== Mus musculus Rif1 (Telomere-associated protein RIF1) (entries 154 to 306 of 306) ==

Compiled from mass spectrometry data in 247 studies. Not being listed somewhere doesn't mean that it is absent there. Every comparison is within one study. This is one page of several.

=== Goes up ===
  anti-CD40 (40 h) vs naive — B cells purified from lymph nodes of adult C57BL/6 mice — 1.6× (n=3)
  anti-CD40 + IL-4 (40 h) vs naive — B cells purified from lymph nodes of adult C57BL/6 mice — 5.7× (n=3)
  anti-IgM (40 h) vs naive — B cells purified from lymph nodes of adult C57BL/6 mice — 4.7× (n=3)
  anti-IgM + anti-CD40 (40 h) vs naive — B cells purified from lymph nodes of adult C57BL/6 mice — 5.4× (n=3); this study has 2 more such comparisons
  blastocyst vs full-grown oocyte — blastocysts from C57BL/6J female x PWK/PhJ male mice, cultured in vitro from 8-cell embryos vs full-grown oocytes of C57BL/6J female mice — quantified only in Blastocyst (n=2)
  CD3/CD28 stimulation for 48 h vs not stimulated, Foxk1 knockout — CD8+ T cells from wild-type mice — 2.1× (n=4)
  CRM12 C. rodentium-attached cells (6 dpi) vs uninfected — EpCAM+ colonic epithelial cells sorted from distal colon of C57BL/6 mice — 1.5× (n=3)
  CYLD-deficient vs wild-type, day 4 of reprogramming — mouse embryonic fibroblasts and early iPSC colonies during reprogramming with Yamanaka factors — 1.8× (n=3)
  day 3 vs day 0 of reprogramming, wild-type — mouse embryonic fibroblasts and early iPSC colonies during reprogramming with Yamanaka factors — 1.8× (n=3)
  day 3 vs day 0 of reprogramming, CYLD-deficient — mouse embryonic fibroblasts and early iPSC colonies during reprogramming with Yamanaka factors — 1.7× (n=3)
  LPS (6 h) vs untreated — immortalized mouse macrophages (wild type) — 1.7× (n=3)
  LPS (24 h) vs untreated, in MARCKS knockout cells — immortalized mouse macrophages with CRISPR MARCKS knockout — 2.1× (n=3)
  wild-type Citrobacter rodentium infection vs uninfected — intestinal epithelial cells isolated from the colon of mice — 2× (n=2)
  Mettl9 knockout vs wild type — neural stem cells differentiated in culture from mouse E14 embryonic stem cells — 1.8× (n=3)
  postnatal day 5 vs day 2 — oocytes isolated from mouse ovaries — 2.1× (n=6)
  early pachytene vs zygotene spermatocytes — sorted male germ cells from mouse testis — 1.6× (n=3)

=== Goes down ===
  Eif4a1 knockout vs wild type — splenic B cells from Cd23-cre mice activated for 24 h on CD40L-expressing feeder cells with IL-4 — 1.7× (n=3)
  rapamycin vs no rapamycin, both with anti-IgM + anti-CD40 + IL-4 — primary B cells from mouse lymph nodes, activated in culture — 1.8× (n=3)
  MYCi361 vs untreated, both activated — primary B cells from mouse lymph nodes — 1.5× (n=3)
  activated vs naive — primary B cells from mouse lymph nodes — 2.1× (n=3)
  LPS and IL-4 (24 h) vs naive — CD19+ B cells sorted from lymph nodes of adult C57BL/6 mice — 1.7× (n=3)
  quizartinib (24 h) vs untreated — mouse Ba/F3 cells expressing FLT3-ITD with the insertion in the juxtamembrane domain — 1.5× (n=4)
  mTOR inhibitor (5 days) vs normal E4.5 — single pre-implantation mouse embryos — 1.7× (n=4)
  Compound 27 Elovl1 inhibitor (5 days) vs vehicle — cytoplasmic fraction of bone marrow cells from INR leukemic mice co-cultured with bone marrow endothelial cells — 1.6× (n=3)
  Compound 27 Elovl1 inhibitor (7 days) vs vehicle — membrane fraction of bone marrow cells from INR leukemic mice co-cultured with bone marrow endothelial cells — 2× (n=3)
  DSS colitis day 80 vs healthy — decellularized extracellular matrix of colon from mice — 2.2× (n=5)
  C. rodentium-attached vs non-attached cells, wild-type infection at 6 dpi — EpCAM+ colonic epithelial cells sorted from distal colon of C57BL/6 mice — 1.8× (n=3)
  C. rodentium-attached vs non-attached cells, CRM12 infection at 6 dpi — EpCAM+ colonic epithelial cells sorted from distal colon of C57BL/6 mice — 1.3× (n=3)
  RAPIDASH eluate vs sucrose cushion pellet — ribosome-associated proteins enriched by RAPIDASH from mouse E14 embryonic stem cells vs ribosome-containing sucrose cushion pellet from mouse E14 embryonic stem cells — 1.5× (n=3)
  Ctu1 knockout vs control, both with 50 nM rapamycin — mouse EPP2 pancreatic cancer cells with doxycycline-induced Cas9 — 1.8× (n=5)
  Elp3 knockout vs control, both with 50 nM rapamycin — mouse EPP2 pancreatic cancer cells with doxycycline-induced Cas9 — 1.7× (n=5)
  50 nM rapamycin (40 h) vs DMSO in Ctu1 knockout cells — mouse EPP2 pancreatic cancer cells with doxycycline-induced Cas9 — 1.8× (n=5)
  50 nM rapamycin (40 h) vs DMSO in Elp3 knockout cells — mouse EPP2 pancreatic cancer cells with doxycycline-induced Cas9 — 1.7× (n=5)
  72 h vs 0 h — mouse embryonic stem cell-derived gastruloids — 1.6× (n=3)
  96 h vs 0 h — mouse embryonic stem cell-derived gastruloids — 1.9× (n=3)
  120 h vs 0 h — mouse embryonic stem cell-derived gastruloids — 2.4× (n=3)
  day 4 neutrophils vs day 0 progenitors, control cells — neutrophils differentiated from mouse Hoxb8 cells for 4 days vs mouse Hoxb8 cell-derived progenitors, before differentiation — 12× (n=3)
  differentiated enterocyte-like state (Wnt inhibition with IWP-2) vs crypt-like state (Wnt stimulation with CHIR99021) — mini-gut organoids grown from mouse Lgr5+ intestinal stem cells in Matrigel — 6.2× (n=3)
  differentiated (Wnt inhibition, IWP-2) vs crypt-like (Wnt stimulation, CHIR99021) — mini-gut organoids grown in Matrigel from mouse Lgr5+ intestinal stem cells — 6.4× (n=3)
  4 weeks vs 1 week of age — kidney of C57BL/6J mice — 2.4× (n=10)
  Neisseria OMVs (50 µg/mL, 24 h) vs PBS — mouse macrophages in culture — 2.6× (n=3)
  poly(I:C) (10 µg/ml, 24 h) vs untrained — macrophages differentiated in culture from mouse Hoxb8 progenitors with M-CSF — 1.7× (n=4)
  IgE and IL-4 vs untreated — cultured primary mouse mast cells — 1.6× (n=4)
  IgE and IL-33 vs untreated — cultured primary mouse mast cells — 1.6× (n=4)
  IL-4 and IL-33 vs untreated — cultured primary mouse mast cells — 1.6× (n=4)
  IgE, IL-4 and IL-33 vs untreated — cultured primary mouse mast cells — 2.7× (n=4)
  osmotic stress (sucrose 450 mosm/L, 24 h) vs control medium, both mock transfected — mouse embryonic fibroblast (MEF) cells — 1.5× (n=5)
  osmotic stress (sucrose 450 mosm/L, 24 h) vs control medium, both Bpgm knockdown — mouse embryonic fibroblast (MEF) cells — 1.6× (n=5)
  E15.5 vs E14 — neocortex lysate of CD-1 mice — 2.1× (n=3)
  postnatal day 15 vs day 10 — oocytes isolated from mouse ovaries — 15× (n=6)
  24 h 2D culture of primary hepatocytes vs whole liver — primary hepatocytes isolated from liver of adult male C57BL/6NTac mice and 2D-cultured vs liver of adult male C57BL/6NTac mice — 1.7× (n=8)
  round spermatids vs late diplotene spermatocytes — sorted male germ cells from mouse testis — 1.8× (n=3)
  4 weeks vs 1 week of age — spleen of C57BL/6J mice — 1.7× (n=10)
  8 weeks vs 4 weeks of age — spleen of C57BL/6J mice — 1.7× (n=10)
  cold (5 °C) vs thermoneutral (30 °C), 3 weeks — subcutaneous white adipose tissue of male C57BL/6J mice — quantified only in sWAT thermoneutral (n=5)

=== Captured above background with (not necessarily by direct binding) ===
  microcystin-LR beads vs empty beads, double knockout cells — microcystin-LR bead pull-downs from mouse embryonic fibroblasts — 3.8× (n=3)
  EdU pulse-chase (2 h) vs DMSO control with 2 h chase — streptavidin pull-downs of EdU-labelled DNA-bound proteins from murine polyomavirus-infected C57 mouse embryonic fibroblasts — quantified only in Chase EdU (n=5)
  CBX1 reader-BASU pull-down vs nuclear BASU alone — streptavidin pull-downs of nuclear lysates from mouse embryonic stem cells expressing BASU-tagged constructs — 2.7× (n=4)
  CBX7 reader-BASU pull-down vs nuclear BASU alone — streptavidin pull-downs of nuclear lysates from mouse embryonic stem cells expressing BASU-tagged constructs — 2.2× (n=4)
  flow-sorted mitotic chromosomes vs mitotic lysate pellet — mitotic lysate pellet of metaphase-arrested mouse E14Tg2a embryonic stem cells — 5.1× (n=3)
  Zbtb2-FLAG pull-down vs untagged wild-type control pull-down — anti-FLAG pull-downs from nuclear lysates of mouse E14 embryonic stem cells grown in serum-LIF for 48 h — 2.1× (n=3)
  mTurbo-RBM7 (10 min biotin) vs untagged cells (10 min biotin) — streptavidin pull-downs from mouse embryonic stem cells — 6.1× (n=3)
  KLF5 antibody pull-down vs IgG control — anti-KLF5 and control IgG immunoprecipitations from mouse E14 embryonic stem cells — 210× (n=3)
  MCM2-TurboID pull-down vs control — streptavidin pull-downs of biotinylated proteins from S-phase synchronized mouse NIH3T3 cells — 380× (n=2)
  POLE3-TurboID pull-down vs control — streptavidin pull-downs of biotinylated proteins from S-phase synchronized mouse NIH3T3 cells — 50× (n=2)
  KLF5 antibody pull-down vs IgG control — anti-KLF5 and control IgG immunoprecipitations from mouse trophoblast stem cells — quantified only in TSC KLF5 (n=3)

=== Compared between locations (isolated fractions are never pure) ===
  isolated brain endothelial cells vs full brain tissue — Mus musculus — quantified only in Brain endothelial cells (n=4)
  nuclear extract vs cytosolic fraction — fractions of E14 mouse embryonic stem cells — 33× higher (n=2)
  BFP-positive vs reporter-negative cells — FACS-sorted cells from mouse embryonic stem cell-derived gastruloids — 2.5× higher (n=3)
  nucleus vs whole cell input — mouse neural stem cells — 17× higher (n=4)
  nucleus vs cytosol — mouse neural stem cells — 38× higher (n=4)
  exosomes vs parental cell lysate — Mus musculus T-cell blasts — 15× lower (n=3)
  TIS vs parental cell lysate — Mus musculus T-cell blasts — 3× higher (n=3)
  exosomes vs parental cell lysate — Mus musculus T-cell blasts — 2.1× lower (n=3)

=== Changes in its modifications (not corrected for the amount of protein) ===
  S1005 phosphorylation (Q6PR54): EPO vs untreated, wild-type JAK2 — mouse Ba/F3 pro-B cells expressing JAK2 — 3× higher (n=4)
  S1027 phosphorylation (Q6PR54): JAK2 V617F vs wild-type JAK2, both untreated — mouse Ba/F3 pro-B cells expressing JAK2 — 2.9× lower (n=4)
  S1027 phosphorylation (Q6PR54): Ybx1 shRNA knockdown vs non-targeting shRNA — mouse Ba/F3 pro-B cells expressing JAK2 V617F — 3.4× higher (n=4)
  S1043 phosphorylation (Q6PR54): HBSS starvation (1 h) vs fed DMEM, in ULK1-re-expressing cells — ULK1/ULK2 double knockout mouse embryonic fibroblasts — 4.2× higher (n=5)
  S1387 phosphorylation (Q6PR54): ruxolitinib and EPO vs EPO alone, wild-type JAK2 — mouse Ba/F3 pro-B cells expressing JAK2 — 1.7× higher (n=4)
  S1387 phosphorylation (Q6PR54): cisplatin (5 µM, 4 h) vs untreated — mouse embryonic stem cells grown in SILAC medium — 1.9× lower (n=6)
  S1387 phosphorylation (UID49920): 0.1 Gy X-rays vs unirradiated, 0.5 h after irradiation — mouse IB10 embryonic stem cells — 1.9× higher (n=6)
  S1387 phosphorylation (UID49920): 0.1 Gy X-rays vs unirradiated, 24 h after irradiation — mouse IB10 embryonic stem cells — 1.9× higher (n=6)
  S1407 phosphorylation (Q6PR54): 4OHT induction of cRAF-ErT2 (2 h) vs non-induced, both with DMSO — Erk1-knockout, Erk2-null mouse embryonic stem cells expressing analogue-sensitive Erk2 Q103A and inducible cRAF-ErT2 — 4.1× higher (n=3)
  S1407 phosphorylation (Q6PR54): 1-NM-PP1 vs DMSO pretreatment, both with 4OHT induction — Erk1-knockout, Erk2-null mouse embryonic stem cells expressing analogue-sensitive Erk2 Q103A and inducible cRAF-ErT2 — 4.1× lower (n=3)
  S1412 phosphorylation (Q6PR54): 6 h of epiblast-like cell induction vs untreated — mouse embryonic stem cells (E14TG2a) differentiated towards epiblast-like cells — quantified only in 6 h (n=4)
  S1414 phosphorylation (Q6PR54): 4OHT induction of cRAF-ErT2 (2 h) vs non-induced, both with DMSO — Erk1-knockout, Erk2-null mouse embryonic stem cells expressing analogue-sensitive Erk2 Q103A and inducible cRAF-ErT2 — 1.9× lower (n=3)
  S1416 phosphorylation (Q6PR54): HBSS starvation (1 h) vs fed DMEM, in ULK1-re-expressing cells — ULK1/ULK2 double knockout mouse embryonic fibroblasts — 2.4× higher (n=5)
  S1416 phosphorylation (Q6PR54): 4OHT induction of cRAF-ErT2 (2 h) vs non-induced, both with DMSO — Erk1-knockout, Erk2-null mouse embryonic stem cells expressing analogue-sensitive Erk2 Q103A and inducible cRAF-ErT2 — 1.6× lower (n=3)
  S1421 phosphorylation (Q6PR54): dexamethasone vs untreated, both insulin-stimulated — mouse 3T3-L1 adipocytes differentiated in culture — 2× higher (n=4)
  S1439 phosphorylation (Q6PR54): HBSS starvation (1 h) vs fed DMEM, in ULK1-re-expressing cells — ULK1/ULK2 double knockout mouse embryonic fibroblasts — 1.7× lower (n=5)
  S1439 phosphorylation (Q6PR54): day 3 vs day 1 after plating, Erk1 R84H — mouse NIH3T3 cell clones stably expressing human Erk1 — 2.1× lower (n=3)
  S1457 phosphorylation (Q6PR54): quizartinib (24 h) vs untreated — mouse Ba/F3 cells expressing FLT3-ITD with the insertion in the juxtamembrane domain — 2.2× lower (n=4)
  S1528 phosphorylation (Q6PR54): EPO vs untreated, wild-type JAK2 — mouse Ba/F3 pro-B cells expressing JAK2 — 2.7× higher (n=4)
  S1528 phosphorylation (Q6PR54): ruxolitinib and EPO vs EPO alone, wild-type JAK2 — mouse Ba/F3 pro-B cells expressing JAK2 — 10× lower (n=4)
  S1528 phosphorylation (Q6PR54): 4OHT induction of cRAF-ErT2 (2 h) vs non-induced, both with DMSO — Erk1-knockout, Erk2-null mouse embryonic stem cells expressing analogue-sensitive Erk2 Q103A and inducible cRAF-ErT2 — 1.5× higher (n=3)
  S1538 phosphorylation (Q6PR54): JAK2 V617F vs wild-type JAK2, both untreated — mouse Ba/F3 pro-B cells expressing JAK2 — 1.7× higher (n=4)
  S1538 phosphorylation (Q6PR54): EPO vs untreated, wild-type JAK2 — mouse Ba/F3 pro-B cells expressing JAK2 — 1.9× lower (n=4)
  S1538 phosphorylation (Q6PR54): ruxolitinib and EPO vs EPO alone, wild-type JAK2 — mouse Ba/F3 pro-B cells expressing JAK2 — 2.7× higher (n=4)
  S1540 phosphorylation (Q6PR54): quizartinib (24 h) vs untreated — mouse Ba/F3 cells expressing FLT3-ITD with the insertion in the juxtamembrane domain — 5.9× lower (n=4)
  S1543 phosphorylation (Q6PR54): 4OHT induction of cRAF-ErT2 (2 h) vs non-induced, both with DMSO — Erk1-knockout, Erk2-null mouse embryonic stem cells expressing analogue-sensitive Erk2 Q103A and inducible cRAF-ErT2 — 1.6× lower (n=3)
  S1563 phosphorylation (Q6PR54): MEK inhibitor vs DMSO — mouse Ba/F3 pro-B cells expressing JAK2 V617F — quantified only in MEK inhibitor (n=4)
  S1565 phosphorylation (Q6PR54): insulin (100 nM, 10 min) vs no insulin, in control cells — mouse 3T3-L1 adipocytes differentiated in culture — 1.9× higher (n=6)
  S1565 phosphorylation (Q6PR54): insulin (100 nM, 10 min) vs no insulin, in dexamethasone-treated cells — mouse 3T3-L1 adipocytes differentiated in culture — 1.8× higher (n=4)
  S1565 phosphorylation (Q6PR54): insulin (100 nM, 10 min) vs no insulin, in MPQ-treated cells — mouse 3T3-L1 adipocytes differentiated in culture — 2× higher (n=4)
  S1565 phosphorylation (Q6PR54): EPO vs untreated, wild-type JAK2 — mouse Ba/F3 pro-B cells expressing JAK2 — 3× higher (n=4)
  S1565 phosphorylation (Q6PR54): ruxolitinib and EPO vs EPO alone, wild-type JAK2 — mouse Ba/F3 pro-B cells expressing JAK2 — 4.8× lower (n=4)
  S1565 phosphorylation (Q6PR54): 4OHT induction of cRAF-ErT2 (2 h) vs non-induced, both with DMSO — Erk1-knockout, Erk2-null mouse embryonic stem cells expressing analogue-sensitive Erk2 Q103A and inducible cRAF-ErT2 — 2.5× higher (n=3)
  S1565 phosphorylation (Q6PR54): 1-NM-PP1 vs DMSO pretreatment, both with 4OHT induction — Erk1-knockout, Erk2-null mouse embryonic stem cells expressing analogue-sensitive Erk2 Q103A and inducible cRAF-ErT2 — 1.9× lower (n=3)
  S1565 phosphorylation (Q6PR54): 450 mOsm/l medium vs 350 mOsm/l control, both at 37 °C — quiescent primary lung fibroblasts from mice, grown to confluence in culture — 1.7× lower (n=2)
  S1565 phosphorylation (Q6PR54): 32 °C vs 37 °C, both in 350 mOsm/l medium — quiescent primary lung fibroblasts from mice, grown to confluence in culture — 1.7× lower (n=2)
  S1565 phosphorylation (Q6PR54): day 3 vs day 1 after plating, wild-type Erk1 — mouse NIH3T3 cell clones stably expressing human Erk1 — 1.9× higher (n=3)
  S1565 phosphorylation (Q6PR54): BVD-523 vs no inhibitor, Erk1 R84S, day 3 — mouse NIH3T3 cell clones stably expressing human Erk1 — 2× lower (n=3)
  S1681 phosphorylation (Q6PR54): EPO vs untreated, wild-type JAK2 — mouse Ba/F3 pro-B cells expressing JAK2 — 2× lower (n=4)
  S1681 phosphorylation (Q6PR54): Ybx1 shRNA knockdown vs non-targeting shRNA — mouse Ba/F3 pro-B cells expressing JAK2 V617F — 2.6× higher (n=4)
  S1705 phosphorylation (Q6PR54): TrkC D240A;D242A knock-in vs wild type — cortex of 4-6 week-old mice — 1.5× higher (n=4)
  S1705 phosphorylation (Q6PR54): 1-NM-PP1 vs DMSO pretreatment, both with 4OHT induction — Erk1-knockout, Erk2-null mouse embryonic stem cells expressing analogue-sensitive Erk2 Q103A and inducible cRAF-ErT2 — 7.8× lower (n=3)
  S1705 phosphorylation (Q6PR54): norepinephrine (30 min) vs untreated — isolated pancreatic islets of mice — 1.4× lower (n=3)
  S1847 phosphorylation (Q6PR54): cisplatin (5 µM, 4 h) vs untreated — mouse embryonic stem cells grown in SILAC medium — 13× lower (n=6)
  S1847 phosphorylation (Q6PR54): etoposide (0.5 µM, 4 h) vs untreated — mouse embryonic stem cells grown in SILAC medium — 2.2× lower (n=2)
  S1855 phosphorylation (Q6PR54): etoposide (0.5 µM, 4 h) vs untreated — mouse embryonic stem cells grown in SILAC medium — 2.6× lower (n=2)
  S2090 phosphorylation (Q6PR54): 72 h of epiblast-like cell induction vs untreated — mouse embryonic stem cells (E14TG2a) differentiated towards epiblast-like cells — 4× higher (n=4)
  S2109 phosphorylation (Q6PR54): HBSS starvation (1 h) vs fed DMEM, in ULK1-re-expressing cells — ULK1/ULK2 double knockout mouse embryonic fibroblasts — 1.5× lower (n=5)
  S2121 phosphorylation (UID120568): 1 Gy X-rays vs unirradiated, 4 h after irradiation, in Xrcc5 (Ku80) knockout cells — Xrcc5 (Ku80) knockout mouse IB10 embryonic stem cells — 1.8× higher (n=4)
  S2125 phosphorylation (Q6PR54): HBSS starvation (1 h) vs fed DMEM, in ULK1-re-expressing cells — ULK1/ULK2 double knockout mouse embryonic fibroblasts — 1.8× lower (n=5)
  S2125 phosphorylation (UID120569): 1 Gy X-rays vs unirradiated, 4 h after irradiation, in Xrcc5 (Ku80) knockout cells — Xrcc5 (Ku80) knockout mouse IB10 embryonic stem cells — 1.8× higher (n=4)
  S2138 phosphorylation (Q6PR54): JAK2 V617F vs wild-type JAK2, both untreated — mouse Ba/F3 pro-B cells expressing JAK2 — quantified only in V617F untreated (n=4)
  S2144 phosphorylation (Q6PR54): JAK2 V617F vs wild-type JAK2, both untreated — mouse Ba/F3 pro-B cells expressing JAK2 — 1.7× higher (n=4)
  S2144 phosphorylation (Q6PR54): Ybx1 shRNA knockdown vs non-targeting shRNA — mouse Ba/F3 pro-B cells expressing JAK2 V617F — 1.5× lower (n=4)
  S2144 phosphorylation (Q6PR54): quizartinib (24 h) vs untreated — mouse Ba/F3 cells expressing FLT3-ITD with the insertion in the juxtamembrane domain — 2.9× lower (n=4)
  S2144 phosphorylation (Q6PR54): HBSS starvation (1 h) vs fed DMEM, in ULK1-re-expressing cells — ULK1/ULK2 double knockout mouse embryonic fibroblasts — 1.7× lower (n=5)
  S2144 phosphorylation (Q6PR54): etoposide (0.5 µM, 4 h) vs untreated — mouse embryonic stem cells grown in SILAC medium — 1.8× lower (n=2)
  S2144 phosphorylation (Q6PR54): 450 mOsm/l medium vs 350 mOsm/l control, both at 37 °C — quiescent primary lung fibroblasts from mice, grown to confluence in culture — 1.5× lower (n=2)
  S2144 phosphorylation (Q6PR54): day 3 vs day 1 after plating, Erk1 R84H — mouse NIH3T3 cell clones stably expressing human Erk1 — 1.9× lower (n=3)
  S2178 phosphorylation (Q6PR54): JAK2 V617F vs wild-type JAK2, both untreated — mouse Ba/F3 pro-B cells expressing JAK2 — 3.5× higher (n=4)
  S2178 phosphorylation (Q6PR54): ruxolitinib and EPO vs EPO alone, wild-type JAK2 — mouse Ba/F3 pro-B cells expressing JAK2 — 5.7× lower (n=4)
  S2181 phosphorylation (Q6PR54): 72 h of epiblast-like cell induction vs untreated — mouse embryonic stem cells (E14TG2a) differentiated towards epiblast-like cells — 11× lower (n=4)
  S2194 phosphorylation (Q6PR54): 4OHT induction of cRAF-ErT2 (2 h) vs non-induced, both with DMSO — Erk1-knockout, Erk2-null mouse embryonic stem cells expressing analogue-sensitive Erk2 Q103A and inducible cRAF-ErT2 — 2.1× higher (n=3)
  S2208 phosphorylation (Q6PR54): MEK inhibitor vs DMSO — mouse Ba/F3 pro-B cells expressing JAK2 V617F — quantified only in MEK inhibitor (n=4)
  S2208 phosphorylation (Q6PR54): etoposide (0.5 µM, 4 h) vs untreated — mouse embryonic stem cells grown in SILAC medium — 2× lower (n=2)
  S2296 phosphorylation (Q6PR54): day 3 vs day 1 after plating, wild-type Erk1 — mouse NIH3T3 cell clones stably expressing human Erk1 — 4.1× lower (n=3)
  S387 phosphorylation (Q6PR54): EPO vs untreated, wild-type JAK2 — mouse Ba/F3 pro-B cells expressing JAK2 — 3.1× higher (n=4)
  S387 phosphorylation (Q6PR54): quizartinib (24 h) vs untreated — mouse Ba/F3 cells expressing FLT3-ITD with the insertion in the juxtamembrane domain — 2× lower (n=4)
  S391 phosphorylation (Q6PR54): EPO vs untreated, wild-type JAK2 — mouse Ba/F3 pro-B cells expressing JAK2 — 2.2× higher (n=4)
  S391 phosphorylation (Q6PR54): ruxolitinib and EPO vs EPO alone, wild-type JAK2 — mouse Ba/F3 pro-B cells expressing JAK2 — 1.6× lower (n=4)
  S391 phosphorylation (Q6PR54): quizartinib (24 h) vs untreated — mouse Ba/F3 cells expressing FLT3-ITD with the insertion in the juxtamembrane domain — 2.5× lower (n=4)
  S391 phosphorylation (Q6PR54): HBSS starvation (1 h) vs fed DMEM, in ULK1-re-expressing cells — ULK1/ULK2 double knockout mouse embryonic fibroblasts — 1.8× lower (n=5)
  S401 and/or S405 phosphorylation (Q6PR54): Ybx1 shRNA knockdown vs non-targeting shRNA — mouse Ba/F3 pro-B cells expressing JAK2 V617F — quantified only in Ybx1 knockdown (n=4)
  S405 phosphorylation (Q6PR54): 24 h of epiblast-like cell induction vs untreated — mouse embryonic stem cells (E14TG2a) differentiated towards epiblast-like cells — 2.7× higher (n=4)
  T1044 phosphorylation (Q6PR54): HBSS starvation (1 h) vs fed DMEM, in ULK1-re-expressing cells — ULK1/ULK2 double knockout mouse embryonic fibroblasts — 3.5× higher (n=5)
  T1044 phosphorylation (Q6PR54): 4OHT induction of cRAF-ErT2 (2 h) vs non-induced, both with DMSO — Erk1-knockout, Erk2-null mouse embryonic stem cells expressing analogue-sensitive Erk2 Q103A and inducible cRAF-ErT2 — 1.9× higher (n=3)
  T2193 phosphorylation (Q6PR54): 4OHT induction of cRAF-ErT2 (2 h) vs non-induced, both with DMSO — Erk1-knockout, Erk2-null mouse embryonic stem cells expressing analogue-sensitive Erk2 Q103A and inducible cRAF-ErT2 — 1.7× higher (n=3)
  T394 phosphorylation (Q6PR54): Ybx1 shRNA knockdown vs non-targeting shRNA — mouse Ba/F3 pro-B cells expressing JAK2 V617F — 2× higher (n=4)
  T394 phosphorylation (UID138911): 1 Gy X-rays vs unirradiated, 0.5 h after irradiation — mouse IB10 embryonic stem cells — 1.5× lower (n=6)